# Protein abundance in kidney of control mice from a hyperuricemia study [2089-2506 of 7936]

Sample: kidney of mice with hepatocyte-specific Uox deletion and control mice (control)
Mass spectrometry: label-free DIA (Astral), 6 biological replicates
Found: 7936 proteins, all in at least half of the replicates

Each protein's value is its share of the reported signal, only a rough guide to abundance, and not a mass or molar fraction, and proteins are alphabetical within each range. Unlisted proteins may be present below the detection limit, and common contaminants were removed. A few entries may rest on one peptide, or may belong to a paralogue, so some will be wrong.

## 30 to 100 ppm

| gene | description |
| --- | --- |
| Abcf1 | ATP-binding cassette sub-family F member 1 |
| Abhd12 | Lysophosphatidylserine lipase ABHD12 |
| Acaca | Acetyl-CoA carboxylase 1 |
| Acss3 | Acyl-CoA synthetase short-chain family member 3, mitochondrial |
| Adck1 | AarF domain-containing protein kinase 1 |
| Adipoq | Adiponectin |
| Adprs | ADP-ribosylhydrolase ARH3 |
| Afdn | Afadin |
| Afg1l | AFG1-like ATPase |
| Afmid | Kynurenine formamidase |
| Agk | Acylglycerol kinase, mitochondrial |
| Agl | Glycogen debranching enzyme |
| Ago2 | Protein argonaute-2 |
| Aimp2 | Aminoacyl tRNA synthase complex-interacting multifunctional protein 2 |
| Akr1d1 | Aldo-keto reductase family 1 member D1 |
| Aldh1l2 | Mitochondrial 10-formyltetrahydrofolate dehydrogenase |
| Alkbh5 | RNA demethylase ALKBH5 |
| Ang | Angiogenin |
| Ano6 | Anoctamin-6 |
| Anp32e | Acidic leucine-rich nuclear phosphoprotein 32 family member E |
| Anxa1 | Annexin A1 |
| Aoc3 | Amine oxidase [copper-containing] 3 |
| Ap5s1 | Adaptor-related protein 5 complex, sigma 1 subunit |
| Apip | Methylthioribulose-1-phosphate dehydratase |
| Appl1 | DCC-interacting protein 13-alpha |
| Arfgap2 | ADP-ribosylation factor GTPase-activating protein 2 |
| Arhgap35 | Rho GTPase-activating protein 35 |
| Arhgef16 | Rho guanine nucleotide exchange factor 16 |
| Asph | Aspartyl/asparaginyl beta-hydroxylase |
| Atl3 | Atlastin-3 |
| Atp2b1 | Plasma membrane calcium-transporting ATPase 1 |
| Atp6ap2 | Renin receptor |
| Atp6v0d2 | V-type proton ATPase subunit d 2 |
| Atp6v1c2 | V-type proton ATPase subunit C 2 |
| Babam2 | BRISC and BRCA1-A complex member 2 |
| Bckdk | Branched-chain alpha-ketoacid dehydrogenase kinase |
| Bfsp2 | Phakinin |
| Bzw1 | eIF5-mimic protein 2 |
| C030006K11Rik | RIKEN cDNA C030006K11 gene |
| C9 | Complement component C9 |
| Cab39l | Calcium-binding protein 39-like |
| Cadm1 | Cell adhesion molecule 1 |
| Calml4 | Calmodulin-like protein 4 |
| Cbx1 | Chromobox protein homolog 1 |
| Cbx3 | Chromobox protein homolog 3 |
| Ccar1 | Cell division cycle and apoptosis regulator protein 1 |
| Cd47 | Leukocyte surface antigen CD47 |
| Cd5l | CD5 antigen-like |
| Cd82 | CD82 antigen |
| Cdhr5 | Cadherin-related family member 5 |
| Cert1 | Ceramide transfer protein |
| Cfb | Complement factor B |
| Cfi | Complement factor I |
| Ckb | Creatine kinase B-type |
| Clmn | Calmin |
| Cmas | N-acylneuraminate cytidylyltransferase |
| Coa6 | Cytochrome c oxidase assembly factor 6 homolog |
| Cobll1 | Cordon-bleu protein-like 1 |
| Col15a1 | Collagen alpha-1(XV) chain |
| Commd4 | COMM domain-containing protein 4 |
| Commd7 | COMM domain-containing protein 7 |
| Commd8 | COMM domain-containing protein 8 |
| Comtd1 | Catechol O-methyltransferase domain-containing protein 1 |
| Cope | Coatomer subunit epsilon |
| Cops5 | COP9 signalosome complex subunit 5 |
| Coq6 | Ubiquinone biosynthesis monooxygenase COQ6, mitochondrial |
| Cox20 | Cytochrome c oxidase assembly protein COX20, mitochondrial |
| Cpd | Carboxypeptidase D |
| Cpped1 | Serine/threonine-protein phosphatase CPPED1 |
| Cpq | Carboxypeptidase Q |
| Cpsf6 | Cleavage and polyadenylation specificity factor subunit 6 |
| Cstf1 | Cleavage stimulation factor subunit 1 |
| Ctbp1 | C-terminal-binding protein 1 |
| Cul5 | Cullin-5 |
| Cutc | Copper homeostasis protein cutC homolog |
| Cyfip1 | Cytoplasmic FMR1-interacting protein 1 |
| Cyp27a1 | Sterol 26-hydroxylase, mitochondrial |
| Cyp2j11 | Cytochrome P450, family 2, subfamily j, polypeptide 11 |
| Czib | CXXC motif containing zinc binding protein |
| Dcn | Decorin |
| Dctn3 | Dynactin subunit 3 |
| Ddx42 | ATP-dependent RNA helicase DDX42 |
| Ddx46 | Probable ATP-dependent RNA helicase DDX46 |
| Dek | Protein DEK |
| Dera | Deoxyribose-phosphate aldolase |
| Dhdh | Trans-1,2-dihydrobenzene-1,2-diol dehydrogenase |
| Dhodh | Dihydroorotate dehydrogenase (quinone), mitochondrial |
| Dhrs11 | Dehydrogenase/reductase SDR family member 11 |
| Dhrs3 | Short-chain dehydrogenase/reductase 3 |
| Dhx15 | ATP-dependent RNA helicase DHX15 |
| Diablo | Diablo IAP-binding mitochondrial protein |
| Dmac2l | ATP synthase subunit s, mitochondrial |
| Dnajb11 | DnaJ homolog subfamily B member 11 |
| Dnajc12 | DnaJ homolog subfamily C member 12 |
| Dnajc13 | DnaJ heat shock protein family (Hsp40) member C13 |
| Dnajc19 | Mitochondrial import inner membrane translocase subunit TIM14 |
| Dnajc3 | DnaJ homolog subfamily C member 3 |
| Dnm3 | Dynamin-3 |
| Dnph1 | 5-hydroxymethyl-dUMP N-hydrolase |
| Dsg4 | Desmoglein-4 |
| Dst | Dystonin |
| Efhd2 | EF hand domain containing 2 |
| Eftud2 | 116 kDa U5 small nuclear ribonucleoprotein component |
| Ehd2 | EH domain-containing protein 2 |
| Eif1ax | Eukaryotic translation initiation factor 1A, X-chromosomal |
| Eif1b | Eukaryotic translation initiation factor 1b |
| Eif3g | Eukaryotic translation initiation factor 3 subunit G |
| Eif3i | Eukaryotic translation initiation factor 3 subunit I |
| Eif3k | Eukaryotic translation initiation factor 3 subunit K |
| Eif4a3 | Eukaryotic initiation factor 4A-III |
| Eif4g1 | Eukaryotic translation initiation factor 4 gamma 1 |
| Elp1 | Elongator complex protein 1 |
| Emc2 | ER membrane protein complex subunit 2 |
| Ergic1 | Endoplasmic reticulum-Golgi intermediate compartment protein 1 |
| Erh | Enhancer of rudimentary homolog |
| Etf1 | Eukaryotic peptide chain release factor subunit 1 |
| Fbp2 | Fructose-1,6-bisphosphatase isozyme 2 |
| Fcgrt | IgG receptor FcRn large subunit p51 |
| Fchsd2 | F-BAR and double SH3 domains protein 2 |
| Fkbp5 | Peptidyl-prolyl cis-trans isomerase FKBP5 |
| Fkbp9 | Peptidyl-prolyl cis-trans isomerase FKBP9 |
| Flot1 | Flotillin-1 |
| Fxn | Frataxin, mitochondrial |
| Fxr1 | RNA-binding protein FXR1 |
| Gadd45gip1 | Large ribosomal subunit protein mL64 |
| Galt | Galactose-1-phosphate uridylyltransferase |
| Gbe1 | 1,4-alpha-glucan-branching enzyme |
| Gfpt1 | Glutamine--fructose-6-phosphate aminotransferase [isomerizing] 1 |
| Ggact | Gamma-glutamylaminecyclotransferase |
| Ggct | Gamma-glutamylcyclotransferase |
| Ghitm | Growth hormone-inducible transmembrane protein |
| Glb1 | Beta-galactosidase |
| Glg1 | Golgi apparatus protein 1 |
| Glrx | Glutaredoxin-1 |
| Gmppb | Mannose-1-phosphate guanylyltransferase catalytic subunit beta |
| Gmps | GMP synthase [glutamine-hydrolyzing] |
| Gopc | Golgi-associated PDZ and coiled-coil motif-containing protein |
| Grb2 | Growth factor receptor-bound protein 2 |
| Gripap1 | GRIP1-associated protein 1 |
| Gsta2 | Glutathione S-transferase A2 |
| Gucy1a1 | Guanylate cyclase soluble subunit alpha-1 |
| Gusb | Beta-glucuronidase |
| H1-1 | Histone H1.1 |
| H2bc26 | Histone H2B type 3-B |
| Hacd3 | Very-long-chain (3R)-3-hydroxyacyl-CoA dehydratase 3 |
| Hars1 | Histidine--tRNA ligase, cytoplasmic |
| Hdac1 | Histone deacetylase 1 |
| Hdhd5 | Haloacid dehalogenase-like hydrolase domain-containing 5 |
| Hgs | Hepatocyte growth factor-regulated tyrosine kinase substrate |
| Hmbs | Porphobilinogen deaminase |
| Hmgcs1 | Hydroxymethylglutaryl-CoA synthase, cytoplasmic |
| Hmgn5 | High mobility group nucleosome-binding domain-containing protein 5 |
| Hnrnpr | RRM domain-containing protein |
| Hpn | Serine protease hepsin |
| Hs1bp3 | HCLS1-binding protein 3 |
| Hsbp1 | Heat shock factor-binding protein 1 |
| Hsd17b12 | Very-long-chain 3-oxoacyl-CoA reductase |
| Hsd3b1 | 3 beta-hydroxysteroid dehydrogenase/Delta 5-->4-isomerase type 1 |
| Hspa12a | Heat shock 70 kDa protein 12A |
| Ier3ip1 | Immediate early response 3-interacting protein 1 |
| Ifi47 | Immunity related GTPase family D |
| Igf2r | Cation-independent mannose-6-phosphate receptor |
| Ighv1-42 | Immunoglobulin heavy variable V1-42 |
| Ighv14-2 | Immunoglobulin heavy variable 14-2 |
| Igkv1-135 | Immunoglobulin kappa variable 1-135 |
| Igkv3-7 | Immunoglobulin kappa variable 3-7 |
| Inhca | Inhibitor of carbonic anhydrase |
| Inppl1 | Phosphatidylinositol 3,4,5-trisphosphate 5-phosphatase 2 |
| Isca2 | Iron-sulfur cluster assembly 2 homolog, mitochondrial |
| Itga3 | Integrin alpha-3 |
| Itih1 | Inter-alpha-trypsin inhibitor heavy chain H1 |
| Itih4 | Inter alpha-trypsin inhibitor, heavy chain 4 |
| Itpr1 | Inositol 1,4,5-trisphosphate-gated calcium channel ITPR1 |
| Itpr2 | Inositol 1,4,5-trisphosphate-gated calcium channel ITPR2 |
| Iyd | Iodotyrosine deiodinase 1 |
| Jam3 | Junctional adhesion molecule C |
| Kctd12 | BTB/POZ domain-containing protein KCTD12 |
| Kif12 | Kinesin-like protein KIF12 |
| Kif15 | Kinesin-like protein KIF15 |
| Kif21a | Kinesin-like protein KIF21A |
| L3hypdh | Trans-L-3-hydroxyproline dehydratase |
| Lama4 | Laminin subunit alpha-4 |
| Lamb1 | Laminin subunit beta-1 |
| Lars1 | Leucine--tRNA ligase, cytoplasmic |
| Lbr | Delta(14)-sterol reductase LBR |
| Lonp2 | Lon protease homolog 2, peroxisomal |
| Lpcat3 | Lysophospholipid acyltransferase 5 |
| Lrrc45 | Leucine-rich repeat-containing protein 45 |
| Lsm14a | Protein LSM14 homolog A |
| Lsm6 | U6 snRNA-associated Sm-like protein LSm6 |
| Lsm8 | U6 snRNA-associated Sm-like protein LSm8 |
| Ltf | Lactotransferrin |
| Magohb | Protein mago nashi homolog 2 |
| Maip1 | m-AAA protease-interacting protein 1, mitochondrial |
| Mal2 | Protein MAL2 |
| Man2b1 | Lysosomal alpha-mannosidase |
| Maob | Amine oxidase [flavin-containing] B |
| Map2k2 | Dual specificity mitogen-activated protein kinase kinase 2 |
| Mdp1 | Magnesium-dependent phosphatase 1 |
| Mfge8 | Lactadherin |
| Mgll | Monoglyceride lipase |
| Mien1 | Migration and invasion enhancer 1 |
| Mmab | Corrinoid adenosyltransferase MMAB |
| Mob1b | MOB kinase activator 1B |
| Mob4 | MOB-like protein phocein |
| Mogs | Mannosyl-oligosaccharide glucosidase |
| Mpp7 | MAGUK p55 subfamily member 7 |
| Mprip | Myosin phosphatase Rho-interacting protein |
| Mrpl11 | Large ribosomal subunit protein uL11m |
| Mrpl15 | Large ribosomal subunit protein uL15m |
| Mrpl18 | Large ribosomal subunit protein uL18m |
| Mrpl34 | Large ribosomal subunit protein bL34m |
| Mrpl38 | Large ribosomal subunit protein mL38 |
| Mrpl39 | Large ribosomal subunit protein mL39 |
| Mrpl4 | Large ribosomal subunit protein uL4m |
| Mrpl43 | Large ribosomal subunit protein mL43 |
| Mrpl47 | Large ribosomal subunit protein uL29m |
| Mrpl54 | Large ribosomal subunit protein mL54 |
| Mrpl9 | Large ribosomal subunit protein bL9m |
| Mrps18b | Small ribosomal subunit protein mS40 |
| Mrps18c | Small ribosomal subunit protein bS18m |
| Mrps23 | Small ribosomal subunit protein mS23 |
| Mrps28 | Small ribosomal subunit protein bS1m |
| Mrps33 | Small ribosomal subunit protein mS33 |
| Mt-Cyb | Cytochrome b |
| Mta2 | Metastasis-associated protein MTA2 |
| Mydgf | Myeloid-derived growth factor |
| Myef2 | Myelin expression factor 2 |
| Myg1 | MYG1 exonuclease |
| Myl12a | Myosin, light chain 12A, regulatory, non-sarcomeric |
| Myo5b | Unconventional myosin-Vb |
| Myof | Myoferlin |
| Naa25 | N-alpha-acetyltransferase 25, NatB auxiliary subunit |
| Nae1 | NEDD8-activating enzyme E1 regulatory subunit |
| Nap1l1 | Nucleosome assembly protein 1-like 1 |
| Nckap1 | Nck-associated protein 1 |
| Ndrg2 | Protein NDRG2 |
| Ndufaf3 | NADH dehydrogenase [ubiquinone] 1 alpha subcomplex assembly factor 3 |
| Nebl | LIM zinc-binding domain-containing Nebulette |
| Nhlrc2 | NHL repeat-containing protein 2 |
| Nmt1 | Glycylpeptide N-tetradecanoyltransferase 1 |
| Nomo1 | BOS complex subunit NOMO1 |
| Nrdc | Nardilysin |
| Nrm | Nurim |
| Nt5c2 | Cytosolic purine 5'-nucleotidase |
| Nt5c3a | Cytosolic 5'-nucleotidase 3A |
| Nucks1 | Nuclear ubiquitous casein and cyclin-dependent kinase substrate 1 |
| Nudc | Nuclear migration protein nudC |
| Nudt14 | Uridine diphosphate glucose pyrophosphatase NUDT14 |
| Nudt2 | Bis(5'-nucleosyl)-tetraphosphatase [asymmetrical] |
| Nudt4 | Diphosphoinositol polyphosphate phosphohydrolase 2 |
| Numa1 | Nuclear mitotic apparatus protein 1 |
| Numb | Protein numb homolog |
| Nup160 | Nuclear pore complex protein Nup160 |
| Nup54 | Nuclear pore complex protein Nup54 |
| Oard1 | ADP-ribose glycohydrolase OARD1 |
| Osbpl8 | Oxysterol-binding protein-related protein 8 |
| Oxnad1 | Oxidoreductase NAD-binding domain-containing protein 1 |
| P33monox | Putative monooxygenase p33MONOX |
| Pabpn1 | Polyadenylate-binding protein 2 |
| Pak1 | Serine/threonine-protein kinase PAK 1 |
| Pak2 | Serine/threonine-protein kinase PAK 2 |
| Pals2 | Protein PALS2 |
| Papss1 | Bifunctional 3'-phosphoadenosine 5'-phosphosulfate synthase 1 |
| Parl | Presenilin-associated rhomboid-like protein, mitochondrial |
| Pck2 | Phosphoenolpyruvate carboxykinase [GTP], mitochondrial |
| Pcm1 | Pericentriolar material 1 protein |
| Pcmt1 | Protein-L-isoaspartate(D-aspartate) O-methyltransferase |
| Pcyox1 | Prenylcysteine oxidase 1 |
| Pcyt1a | Choline-phosphate cytidylyltransferase A |
| Pdcd10 | Programmed cell death protein 10 |
| Pde4dip | Myomegalin |
| Pdk1 | [Pyruvate dehydrogenase (acetyl-transferring)] kinase isozyme 1, mitochondrial |
| Pdk3 | [Pyruvate dehydrogenase (acetyl-transferring)] kinase isozyme 3, mitochondrial |
| Pecam1 | Platelet endothelial cell adhesion molecule |
| Pfas | Phosphoribosylformylglycinamidine synthase |
| Pfdn1 | Prefoldin subunit 1 |
| Pfdn2 | Prefoldin subunit 2 |
| Pgm2 | Phosphopentomutase |
| Pgpep1 | Pyroglutamyl-peptidase 1 |
| Phf5a | PHD finger-like domain-containing protein 5A |
| Phyhip | Phytanoyl-CoA hydroxylase-interacting protein |
| Pitpnb | Phosphatidylinositol transfer protein beta isoform |
| Plcb1 | 1-phosphatidylinositol 4,5-bisphosphate phosphodiesterase beta-1 |
| Plekha7 | Pleckstrin homology domain-containing family A member 7 |
| Poldip2 | Polymerase delta-interacting protein 2 |
| Ppbp | Chemokine subfamily B Cys-X-Cys |
| Ppid | Peptidyl-prolyl cis-trans isomerase D |
| Ppm1a | Protein phosphatase 1A |
| Ppm1h | Protein phosphatase 1H |
| Ppox | Protoporphyrinogen oxidase |
| Ppp1cc | Serine/threonine-protein phosphatase PP1-gamma catalytic subunit |
| Ppp1r12a | Protein phosphatase 1 regulatory subunit 12A |
| Ppp1r1a | Protein phosphatase 1 regulatory subunit 1A |
| Ppp1r7 | Protein phosphatase 1 regulatory subunit 7 |
| Ppp6c | Serine/threonine-protein phosphatase 6 catalytic subunit |
| Ppt1 | Palmitoyl-protein thioesterase 1 |
| Prep | Prolyl endopeptidase |
| Prkdc | DNA-dependent protein kinase catalytic subunit |
| Prmt5 | Protein arginine N-methyltransferase 5 |
| Prorsd1 | Prolyl-tRNA synthetase associated domain-containing protein 1 |
| Prpsap1 | Phosphoribosyl pyrophosphate synthase-associated protein 1 |
| Prrc1 | Protein PRRC1 |
| Prrc2c | Protein PRRC2C |
| Prune1 | Exopolyphosphatase PRUNE1 |
| Psip1 | PC4 and SFRS1-interacting protein |
| Psmd9 | 26S proteasome non-ATPase regulatory subunit 9 |
| Ptgds | Prostaglandin-H2 D-isomerase |
| Ptges | Prostaglandin E synthase |
| Ptk2 | Focal adhesion kinase 1 |
| Ptk7 | Inactive tyrosine-protein kinase 7 |
| Purb | Transcriptional regulator protein Pur-beta |
| Pxmp4 | Peroxisomal membrane protein 4 |
| Pycr2 | Pyrroline-5-carboxylate reductase 2 |
| Rab34 | Ras-related protein Rab-34 |
| Rad21 | Double-strand-break repair protein rad21 homolog |
| Raly | RNA-binding protein Raly |
| Ranbp2 | E3 SUMO-protein ligase RanBP2 |
| Rangap1 | Ran GTPase-activating protein 1 |
| Rap1gds1 | Rap1 GTPase-GDP dissociation stimulator 1 |
| Rapgef3 | Rap guanine nucleotide exchange factor 3 |
| Rars2 | Probable arginine--tRNA ligase, mitochondrial |
| Rbm8a | RNA-binding protein 8A |
| Rbp1 | Retinol-binding protein 1 |
| Rdh13 | Retinol dehydrogenase 13 |
| Reg3b | Regenerating islet-derived protein 3-beta |
| Rell2 | RELT-like protein 2 |
| Retnlb | Resistin-like beta |
| Rexo2 | Oligoribonuclease, mitochondrial |
| Rhog | Rho-related GTP-binding protein RhoG |
| Rmdn3 | Regulator of microtubule dynamics protein 3 |
| Rock2 | Rho-associated protein kinase 2 |
| Rufy1 | RUN and FYVE domain-containing protein 1 |
| Ruvbl1 | RuvB-like 1 |
| S100a9 | Protein S100-A9 |
| Safb | Scaffold attachment factor B1 |
| Samd9l | Sterile alpha motif domain-containing protein 9-like |
| Scamp2 | Secretory carrier-associated membrane protein 2 |
| Scarb2 | Lysosome membrane protein 2 |
| Scd1 | Acyl-CoA desaturase 1 |
| Scrn3 | Secernin-3 |
| Sdc4 | Syndecan-4 |
| Sdr39u1 | Epimerase family protein SDR39U1 |
| Sec62 | Translocation protein SEC62 |
| Septin9 | Septin-9 |
| Serpina11 | Serpin A11 |
| Serpina1f | Alpha-1-antitrypsin 1-6 |
| Serpina6 | Corticosteroid-binding globulin |
| Serpinb9 | Leukocyte elastase inhibitor |
| Sf3a3 | Splicing factor 3A subunit 3 |
| Sf3b2 | Splicing factor 3B subunit 2 |
| Sfxn5 | Sideroflexin-5 |
| Sh3bgrl3 | SH3 domain-binding glutamic acid-rich-like protein 3 |
| Sirt5 | NAD-dependent protein deacylase sirtuin-5, mitochondrial |
| Skic8 | Superkiller complex protein 8 |
| Slc10a2 | Ileal sodium/bile acid cotransporter |
| Slc13a3 | Na(+)/dicarboxylate cotransporter 3 |
| Slc16a1 | Monocarboxylate transporter 1 |
| Slc22a18 | Solute carrier family 22 (organic cation transporter), member 18 |
| Slc22a26 | Solute carrier family 22 (organic cation transporter), member 26 |
| Slc25a21 | Mitochondrial 2-oxodicarboxylate carrier |
| Slc25a51 | Mitochondrial nicotinamide adenine dinucleotide transporter SLC25A51 |
| Slc44a2 | Choline transporter-like protein 2 |
| Slc6a6 | Sodium- and chloride-dependent taurine transporter |
| Slc7a9 | b(0,+)-type amino acid transporter 1 |
| Smim24 | Small integral membrane protein 24 |
| Snap23 | Synaptosomal-associated protein 23 |
| Snrnp200 | U5 small nuclear ribonucleoprotein 200 kDa helicase |
| Spcs3 | Signal peptidase complex subunit 3 |
| Spg7 | Mitochondrial inner membrane m-AAA protease component paraplegin |
| Srrt | Serrate RNA effector molecule homolog |
| Stam | Signal transducing adapter molecule 1 |
| Stoml2 | Stomatin-like protein 2, mitochondrial |
| Stx3 | Syntaxin-3 |
| Stx5 | Syntaxin-5 |
| Stxbp2 | Syntaxin-binding protein 2 |
| Stxbp3 | Syntaxin-binding protein 3 |
| Sub1 | Activated RNA polymerase II transcriptional coactivator p15 |
| Sumo1 | Small ubiquitin-related modifier 1 |
| Surf1 | Surfeit locus protein 1 |
| Synj2bp | Synaptojanin-2-binding protein |
| Tbc1d1 | TBC1 domain family member 1 |
| Tbca | Tubulin-specific chaperone A |
| Tcea1 | Transcription elongation factor A protein 1 |
| Tial1 | Nucleolysin TIAR |
| Timmdc1 | Complex I assembly factor TIMMDC1, mitochondrial |
| Tiprl | TIP41-like protein |
| Tm9sf4 | Transmembrane 9 superfamily member 4 |
| Tmem11 | Transmembrane protein 11, mitochondrial |
| Tmem135 | Transmembrane protein 135 |
| Tmem192 | Transmembrane protein 192 |
| Tmx1 | Thioredoxin-related transmembrane protein 1 |
| Tmx2 | Thioredoxin-related transmembrane protein 2 |
| Tnpo1 | Transportin-1 |
| Tnpo3 | Transportin-3 |
| Tnxb | Tenascin XB |
| Tor1aip1 | Torsin-1A-interacting protein 1 |
| Trappc8 | Trafficking protein particle complex 8 |
| Triobp | TRIO and F-actin-binding protein |
| Trmu | Mitochondrial tRNA-specific 2-thiouridylase 1 |
| Tsg101 | Tumor susceptibility gene 101 protein |
| Ttc14 | Tetratricopeptide repeat protein 14 |
| Ttll12 | Tubulin--tyrosine ligase-like protein 12 |
| Tysnd1 | Peroxisomal leader peptide-processing protease |
| Ube3a | Ubiquitin-protein ligase E3A |
| Uchl1 | Ubiquitin carboxyl-terminal hydrolase isozyme L1 |
| Uggt1 | UDP-glucose:glycoprotein glucosyltransferase 1 |
| Unc119b | Protein unc-119 homolog B |
| Usp14 | Ubiquitin carboxyl-terminal hydrolase 14 |
| Usp9x | Ubiquitin carboxyl-terminal hydrolase 9X |
| Wdr44 | WD repeat-containing protein 44 |
| Xdh | Xanthine dehydrogenase/oxidase |
| Xrcc5 | X-ray repair cross-complementing protein 5 |
| Ykt6 | Synaptobrevin homolog YKT6 |
| Yme1l1 | ATP-dependent zinc metalloprotease YME1L1 |
| Zfyve21 | Zinc finger FYVE domain-containing protein 21 |
| Zmpste24 | CAAX prenyl protease 1 homolog |
| Znf207 | BUB3-interacting and GLEBS motif-containing protein ZNF207 |